== Sus scrofa PRRC2A (Proline rich coiled-coil 2A) ==

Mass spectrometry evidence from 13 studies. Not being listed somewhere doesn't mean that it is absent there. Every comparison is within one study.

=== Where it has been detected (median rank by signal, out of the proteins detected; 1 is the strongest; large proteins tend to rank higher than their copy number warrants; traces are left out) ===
  endometrium [no. 1900 of 5100 (1 study)]
  anterior pituitary cells [no. 2600 of 6400 (1 study)]
  granulosa cells [no. 2100 of 4300 (1 study)]
  pancreas [no. 2900 of 6500 (2 studies, 2300 to 3500)]
  left ventricle [no. 2600 of 5000 (1 study)]
  pancreatic ductal organoids [no. 3400 of 8300 (1 study)]
  left atrium [no. 2700 of 5200 (1 study)]
  jejunum [no. 2200 of 3500 (1 study)]
  right ventricle [no. 2700 of 5000 (1 study)]
  right atrium [no. 2700 of 5200 (1 study)]
  cerebral cortex [no. 2800 of 4600 (1 study)]
  lung [no. 3600 of 6100 (1 study)]
  liver [no. 3500 of 5600 (1 study)]

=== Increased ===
  longissimus dorsi muscle of small-body Lijiang pigs; 6 months vs 0 months old, small-body Lijiang pigs: 2.9× (n=3)

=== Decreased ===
  exudate from pork longissimus lumborum muscle, peptides below 10 kDa; storage at -2 C for 25 days vs fresh: quantified only in fresh (n=3)
  exudate from pork longissimus lumborum muscle, peptides below 10 kDa; storage at 4 C for 15 days vs fresh: quantified only in fresh (n=3)